== I79_007793 26S protease regulatory subunit 4 in Cricetulus griseus ==

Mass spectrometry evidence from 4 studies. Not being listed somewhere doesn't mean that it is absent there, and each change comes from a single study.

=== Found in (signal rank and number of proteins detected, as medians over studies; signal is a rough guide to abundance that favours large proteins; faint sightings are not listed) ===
• CHO-K1 cells | rank 420 of 4400 (3 studies, 390 to 490)
• CHO-K1GS cells | rank 1100 of 4700 (1 study)

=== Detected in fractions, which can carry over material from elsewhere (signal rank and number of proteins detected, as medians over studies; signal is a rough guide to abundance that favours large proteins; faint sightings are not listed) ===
• CHO cells, subcellular fractions pooled | rank 620 of 4600 (1 study)